Protein transport protein Sec61 subunit beta (At5g60460), Arabidopsis thaliana

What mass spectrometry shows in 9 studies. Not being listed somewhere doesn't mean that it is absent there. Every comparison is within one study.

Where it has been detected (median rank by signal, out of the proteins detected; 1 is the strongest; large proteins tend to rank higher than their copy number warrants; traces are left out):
dry seed; #290 of 2800 (1 study)
seed; #310 of 1000 (1 study)
whole plant; #2500 of 4600 (3 studies, 2300 to 3100)
cultured cells; #2700 of 4700 (2 studies, 1600 to 3700)

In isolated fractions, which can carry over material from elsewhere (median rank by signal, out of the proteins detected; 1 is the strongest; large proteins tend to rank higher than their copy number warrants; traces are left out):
root, plasma membrane; #1400 of 4800 (1 study)

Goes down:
Arabidopsis thaliana Col-0 plants | carbon starvation vs control with carbon | 1.9× (n=4)
Arabidopsis thaliana Col-0 plants | nitrogen starvation vs control with nitrogen | 1.5× (n=4)

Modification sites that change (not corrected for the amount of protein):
S48 phosphorylation (AT5G60460): Arabidopsis thaliana suspension cell cultures | phosphate vs phosphite | 6.9× higher (n=3)
S49 phosphorylation (AT5G60460): Arabidopsis thaliana suspension cell cultures | phosphate vs phosphate-starved | 6.3× higher (n=4)